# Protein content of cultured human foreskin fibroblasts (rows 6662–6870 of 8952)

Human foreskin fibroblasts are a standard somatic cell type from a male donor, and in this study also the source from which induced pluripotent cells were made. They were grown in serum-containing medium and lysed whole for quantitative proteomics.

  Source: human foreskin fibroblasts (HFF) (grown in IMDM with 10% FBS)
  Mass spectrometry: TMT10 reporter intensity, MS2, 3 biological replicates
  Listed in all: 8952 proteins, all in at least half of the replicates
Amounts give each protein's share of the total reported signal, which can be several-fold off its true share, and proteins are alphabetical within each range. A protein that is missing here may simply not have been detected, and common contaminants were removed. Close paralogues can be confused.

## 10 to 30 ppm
Protein Abitram (ABITRAM) [Q9NX38]; Adenylate kinase isoenzyme 6 (AK6) [Q9Y3D8]; Alpha-ketoglutarate-dependent dioxygenase alkB homolog 4 (ALKBH4) [Q9NXW9]; Archaemetzincin-2 (AMZ2) [Q86W34]; Anaphase-promoting complex subunit 10 (ANAPC10) [Q9UM13]; Angiopoietin-related protein 2 (ANGPTL2) [Q9UKU9]; Ankyrin repeat and IBR domain-containing protein 1 (ANKIB1) [Q9P2G1]; Amyloid beta precursor protein binding family B member 2 (APBB2) [Q92870]; Rho GTPase-activating protein 45 (ARHGAP45) [Q92619]; ADP-ribosylation factor-like protein 5A (ARL5A) [Q9Y689]; Plasma membrane calcium-transporting ATPase 3 (ATP2B3) [Q16720]; ATP synthase F(0) complex subunit e, mitochondrial (ATP5ME) [P56385].
Copper-transporting ATPase 1 (ATP7A) [Q04656]; BAG family molecular chaperone regulator 4 (BAG4) [O95429]; BET1-like protein (BET1L) [Q9NYM9]; Biogenesis of lysosome-related organelles complex 1 subunit 1 (BLOC1S1) [P78537]; Biogenesis of lysosome-related organelles complex 1 subunit 5 (BLOC1S5) [Q8TDH9]; Golgin-45 (BLZF1) [Q9H2G9]; Breast cancer metastasis-suppressor 1-like protein (BRMS1L) [Q5PSV4]; Serine/threonine-protein kinase BRSK2 (BRSK2) [Q8IWQ3]; ADP-ribosyl cyclase/cyclic ADP-ribose hydrolase 2 (BST1) [Q10588]; Uncharacterized protein C14orf119 (C14orf119) [Q9NWQ9]; UPF0235 protein C15orf40 (C15orf40) [Q8WUR7]; C2 domain-containing protein 2 (C2CD2) [Q9Y426].
C2 domain-containing protein 3 (C2CD3) [Q4AC94]; Bombesin receptor-activated protein C6orf89 (C6orf89) [Q6UWU4]; Calcium-dependent secretion activator 1 (CADPS) [Q9ULU8]; Calcium-dependent secretion activator 2 (CADPS2) [Q86UW7]; Calcium homeostasis modulator protein 5 (CALHM5) [Q8N5C1]; Coiled-coil domain-containing protein 177 (CCDC177) [Q9NQR7]; Coiled-coil domain-containing protein 18 (CCDC18) [Q5T9S5]; M-phase inducer phosphatase 3 (CDC25C) [P30307]; Cell division control protein 6 homolog (CDC6) [Q99741]; Centromere protein O (CENPO) [Q9BU64]; Centrosomal protein of 128 kDa (CEP128) [Q6ZU80]; E3 ubiquitin-protein ligase CHFR (CHFR) [Q96EP1].
Carbohydrate sulfotransferase 3 (CHST3) [Q7LGC8]; Cytosolic iron-sulfur assembly component 2B (CIAO2B) [Q9Y3D0]; Cyclin-dependent kinases regulatory subunit 1 (CKS1B) [P61024]; C-Maf-inducing protein (CMIP) [Q8IY22]; CCR4-NOT transcription complex subunit 6 (CNOT6) [Q9ULM6]; Centlein (CNTLN) [Q9NXG0]; Atypical kinase COQ8A, mitochondrial (COQ8A) [Q8NI60]; Centrosomal P4.1-associated protein (CPAP) [Q9HC77]; Chondroitin sulfate N-acetylgalactosaminyltransferase 2 (CSGALNACT2) [Q8N6G5]; Beta-catenin-interacting protein 1 (CTNNBIP1) [Q9NSA3]; Protein DBF4 homolog A (DBF4) [Q9UBU7]; DDB1- and CUL4-associated factor 15 (DCAF15) [Q66K64].
Sphingolipid delta(4)-desaturase DES1 (DEGS1) [O15121]; DnaJ homolog subfamily C member 30, mitochondrial (DNAJC30) [Q96LL9]; Dedicator of cytokinesis protein 3 (DOCK3) [Q8IZD9]; Dihydropyrimidine dehydrogenase [NADP(+)] (DPYD) [Q12882]; DNA excision repair protein ERCC-1 (ERCC1) [P07992]; Protein FAM210A (FAM210A) [Q96ND0]; Protein FAM222B (FAM222B) [Q8WU58]; Fibrillin-3 (FBN3) [Q75N90]; F-box/LRR-repeat protein 19 (FBXL19) [Q6PCT2]; FYVE, RhoGEF and PH domain-containing protein 1 (FGD1) [P98174]; Filamin-A-interacting protein 1 (FILIP1) [Q7Z7B0]; Peptidyl-prolyl cis-trans isomerase FKBP11 (FKBP11) [Q9NYL4].
Leucine-rich repeat transmembrane protein FLRT2 (FLRT2) [O43155]; Forkhead box protein O1 (FOXO1) [Q12778]; Galactocerebrosidase (GALC) [P54803]; Granule associated Rac and RHOG effector protein 1 (GARRE1) [O15063]; GATA zinc finger domain-containing protein 1 (GATAD1) [Q8WUU5]; FAD-linked sulfhydryl oxidase ALR (GFER) [P55789]; Glucocorticoid-induced transcript 1 protein (GLCCI1) [Q86VQ1]; Vasculin (GPBP1) [Q86WP2]; Integral membrane protein GPR180 (GPR180) [Q86V85]; Gasdermin-D (GSDMD) [P57764]; Glutathione S-transferase Mu 1 (GSTM1) [P09488]; Glucoside xylosyltransferase 1 (GXYLT1) [Q4G148].
Putative histone H2B type 2-D (H2BC19P/H2BC20P) [Q6DRA6]; Histone H3-7 (H3-7) [Q5TEC6]; HAUS augmin-like complex subunit 2 (HAUS2) [Q9NVX0]; Headcase protein homolog (HECA) [Q9UBI9]; (3R)-3-hydroxyacyl-CoA dehydrogenase (HSD17B8) [Q92506]; Indoleamine 2,3-dioxygenase 1 (IDO1) [P14902]; Intraflagellar transport protein 20 homolog (IFT20) [Q8IY31]; SOSS complex subunit C (INIP) [Q9NRY2]; Inositol polyphosphate 1-phosphatase (INPP1) [P49441]; Inositol polyphosphate 4-phosphatase type II (INPP4B) [O15327]; T-cell immunomodulatory protein (ITFG1) [Q8TB96]; Uncharacterized protein KIAA0930 (KIAA0930) [Q6ICG6].
Mast/stem cell growth factor receptor Kit (KIT) [P10721]; Krueppel-like factor 16 (KLF16) [Q9BXK1]; Kelch domain-containing protein 8B (KLHDC8B) [Q8IXV7]; Kelch-like protein 25 (KLHL25) [Q9H0H3]; Kelch-like protein 3 (KLHL3) [Q9UH77]; Xylosyl- and glucuronyltransferase LARGE2 (LARGE2) [Q8N3Y3]; Tyrosine-protein kinase Lck (LCK) [P06239]; Protein lin-9 homolog (LIN9) [Q5TKA1]; Leucine-rich repeat protein 1 (LRR1) [Q96L50]; Complex III assembly factor LYRM7 (LYRM7) [Q5U5X0]; LysM and putative peptidoglycan-binding domain-containing protein 1 (LYSMD1) [Q96S90]; Leucine zipper putative tumor suppressor 3 (LZTS3) [O60299].
Microtubule-associated protein 1 light chain 3 alpha (MAP1LC3A) [Q9H492]; MBT domain-containing protein 1 (MBTD1) [Q05BQ5]; DNA helicase MCM8 (MCM8) [Q9UJA3]; Mirror-image polydactyly gene 1 protein (MIPOL1) [Q8TD10]; Protein AF-10 (MLLT10) [P55197]; Vacuolar fusion protein MON1 homolog B (MON1B) [Q7L1V2]; MORC family CW-type zinc finger protein 4 (MORC4) [Q8TE76]; Mpv17-like protein 2 (MPV17L2) [Q567V2]; Large ribosomal subunit protein bL27m (MRPL27) [Q9P0M9]; Large ribosomal subunit protein mL42 (MRPL42) [Q9Y6G3]; Myb/SANT-like DNA-binding domain-containing protein 2 (MSANTD2) [Q6P1R3]; Mitochondrial amidoxime reducing component 2 (MTARC2) [Q969Z3].
Transcription termination factor 1, mitochondrial (MTERF1) [Q99551]; Mitochondrial fission regulator 1 (MTFR1) [Q15390]; Mitochondrial nucleoid-associated protein 1 (MTNAP1) [Q9BSJ5]; Protein MTSS 2 (MTSS2) [Q765P7]; Myosin light chain 4 (MYL4) [P12829]; N-acetylated-alpha-linked acidic dipeptidase 2 (NAALAD2) [Q9Y3Q0]; Nuclear receptor coactivator 1 (NCOA1) [Q15788]; Protein NDRG4 (NDRG4) [Q9ULP0]; NADH dehydrogenase [ubiquinone] 1 alpha subcomplex assembly factor 3 (NDUFAF3) [Q9BU61]; Nebulette (NEBL) [O76041]; Tumor necrosis factor receptor superfamily member 16 (NGFR) [P08138]; Magnesium transporter NIPA2 (NIPA2) [Q8N8Q9].
Nuclear receptor subfamily 2 group C member 1 (NR2C1) [P13056]; Nuclear receptor 2C2-associated protein (NR2C2AP) [Q86WQ0]; Nuclear receptor subfamily 2 group F member 6 (NR2F6) [P10588]; Nuclear receptor-interacting protein 1 (NRIP1) [P48552]; 5-cytosine rRNA methyltransferase NSUN4 (NSUN4) [Q96CB9]; FMR1-interacting protein NUFIP1 (NUFIP1) [Q9UHK0]; NTF2-related export protein 1 (NXT1) [Q9UKK6]; Protein OSCP1 (OSCP1) [Q8WVF1]; Esterase OVCA2 (OVCA2) [Q8WZ82]; Phosphoprotein associated with glycosphingolipid-enriched microdomains 1 (PAG1) [Q9NWQ8]; Paladin (PALD1) [Q9ULE6]; Retinal rod rhodopsin-sensitive cGMP 3',5'-cyclic phosphodiesterase subunit delta (PDE6D) [O43924].
Platelet-derived growth factor receptor alpha (PDGFRA) [P16234]; Peroxisomal membrane protein PEX16 (PEX16) [Q9Y5Y5]; Phosphoglucomutase-like protein 5 (PGM5) [Q15124]; PHD finger protein 20-like protein 1 (PHF20L1) [A8MW92]; E3 SUMO-protein ligase PIAS1 (PIAS1) [O75925]; Plexin domain-containing protein 2 (PLXDC2) [Q6UX71]; Probable thioesterase PNKD (PNKD) [Q8N490]; POC1 centriolar protein homolog A (POC1A) [Q8NBT0]; Protein phosphatase 1 regulatory subunit 1A (PPP1R1A) [Q13522]; Neurabin-1 (PPP1R9A) [Q9ULJ8]; Protein kinase C theta type (PRKCQ) [Q04759]; Protein arginine N-methyltransferase 6 (PRMT6) [Q96LA8].
Receptor-type tyrosine-protein phosphatase delta (PTPRD) [P23468]; tRNA pseudouridine(38/39) synthase (PUS3) [Q9BZE2]; Coiled-coil domain-containing protein R3HCC1L (R3HCC1L) [Q7Z5L2]; Ras-related protein Rab-30 (RAB30) [Q15771]; Guanine nucleotide exchange factor MSS4 (RABIF) [P47224]; DNA repair protein RAD51 homolog 1 (RAD51) [Q06609]; RNA-binding motif, single-stranded-interacting protein 3 (RBMS3) [Q6XE24]; RCC1 and BTB domain-containing protein 2 (RCBTB2) [O95199]; Receptor expression-enhancing protein 4 (REEP4) [Q9H6H4]; RAB6A-GEF complex partner protein 2 (RGP1) [Q92546]; Ribonuclease 4 (RNASE4) [P34096]; RNA-binding region-containing protein 3 (RNPC3) [Q96LT9].
Ribosomal protein S6 kinase delta-1 (RPS6KC1) [Q96S38]; Mitochondrial mRNA pseudouridine synthase RPUSD3 (RPUSD3) [Q6P087]; RNA polymerase I-specific transcription initiation factor RRN3 (RRN3) [Q9NYV6]; Probable ribosome biogenesis protein RLP24 (RSL24D1) [Q9UHA3]; Retinoic acid receptor RXR-alpha (RXRA) [P19793]; Specifically androgen-regulated gene protein (SARG) [Q9BW04]; Sodium channel and clathrin linker 1 (SCLT1) [Q96NL6]; Sialate O-acetylesterase (SIAE) [Q9HAT2]; SID1 transmembrane family member 2 (SIDT2) [Q8NBJ9]; SIN3-HDAC complex-associated factor (SINHCAF) [Q9NP50]; Ski oncogene (SKI) [P12755]; Sodium/myo-inositol cotransporter (SLC5A3) [P53794].
Protein-lysine N-methyltransferase SMYD4 (SMYD4) [Q8IYR2]; Transcription factor SOX-11 (SOX11) [P35716]; Spermatogenesis-associated protein 20 (SPATA20) [Q8TB22]; Spondin-1 (SPON1) [Q9HCB6]; Stimulator of interferon genes protein (STING1) [Q86WV6]; Synaptogyrin-1 (SYNGR1) [O43759]; Transcriptional adapter 3 (TADA3) [O75528]; TATA box-binding protein-associated factor RNA polymerase I subunit B (TAF1B) [Q53T94]; AP-4 complex accessory subunit Tepsin (TEPSIN) [Q96N21]; Protein THEM6 (THEM6) [Q8WUY1]; Transducin-like enhancer protein 1 (TLE1) [Q04724]; Translation machinery-associated protein 7 (TMA7/TMA7B) [Q9Y2S6].
Transmembrane protein 11, mitochondrial (TMEM11) [P17152]; Transmembrane protein 256 (TMEM256) [Q8N2U0]; Transmembrane protein 41A (TMEM41A) [Q96HV5]; Transmembrane protein 47 (TMEM47) [Q9BQJ4]; Trinucleotide repeat-containing gene 6C protein (TNRC6C) [Q9HCJ0]; Tensin-2 (TNS2) [Q63HR2]; TOM1-like protein 1 (TOM1L1) [O75674]; Mitochondrial import receptor subunit TOM40B (TOMM40L) [Q969M1]; Zinc finger protein RFP (TRIM27) [P14373]; U5 small nuclear ribonucleoprotein TSSC4 (TSSC4) [Q9Y5U2]; E3 ubiquitin-protein ligase TTC3 (TTC3) [P53804]; Tubulin alpha-8 chain (TUBA8) [Q9NY65].
Ubiquitin-like protein 3 (UBL3) [O95164]; Serine/threonine-protein kinase ULK1 (ULK1) [O75385]; Regulator of nonsense transcripts 3A (UPF3A) [Q9H1J1]; Vesicle transport protein USE1 (USE1) [Q9NZ43]; Ubiquitin carboxyl-terminal hydrolase 54 (USP54) [Q70EL1]; Guanine nucleotide exchange factor VAV3 (VAV3) [Q9UKW4]; WD repeat-containing protein 25 (WDR25) [Q64LD2]; Telomerase Cajal body protein 1 (WRAP53) [Q9BUR4]; Zinc finger and BTB domain-containing protein 39 (ZBTB39) [O15060]; Zinc finger CCHC domain-containing protein 17 (ZCCHC17) [Q9NP64]; Zinc finger CCHC domain-containing protein 24 (ZCCHC24) [Q8N2G6]; Zinc finger CCHC domain-containing protein 9 (ZCCHC9) [Q8N567].
Zinc finger protein 131 (ZNF131) [P52739]; Zinc finger protein 143 (ZNF143) [P52747]; Zinc finger protein 189 (ZNF189) [O75820]; Zinc finger protein 503 (ZNF503) [Q96F45]; Zinc finger protein 668 (ZNF668) [Q96K58].